## Transcription antitermination protein NusB (nusB), Bacillus subtilis

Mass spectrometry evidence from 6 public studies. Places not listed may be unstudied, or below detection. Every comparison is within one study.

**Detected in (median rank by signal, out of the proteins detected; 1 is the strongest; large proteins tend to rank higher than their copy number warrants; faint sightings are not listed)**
- cultured cells  rank 630 of 1600 (5 studies, 330 to 940)
- pellicle biofilm  rank 840 of 2500 (1 study)

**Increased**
- Bacillus subtilis strain 168 (KM0) cells grown in mineral salt medium; 75 g/L surfactin (10 min) vs untreated: 1.6-fold (n=3)

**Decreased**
- Bacillus subtilis PY79 wild-type cells; 3% ethanol (60 min) vs untreated: 1.9-fold (n=3)
- Bacillus subtilis PY79 cells with clean deletion of rsbRA-rsbS and all other stressosome components; 3% ethanol (60 min) vs untreated, in stressosome deletion strain: 1.5-fold (n=3)
- Bacillus subtilis PY79 cells with stop codons in rsbRA and rsbS and deletion of other stressosome components; 3% ethanol (60 min) vs untreated, in rsbRA/rsbS stop-codon strain: 1.6-fold (n=3)
- pellicle biofilm of Bacillus subtilis NCIB 3610; 20 h vs 8 h of biofilm growth: 4.2-fold (n=3)
- pellicle biofilm of Bacillus subtilis NCIB 3610; 32 h vs 8 h of biofilm growth: 4.2-fold (n=3)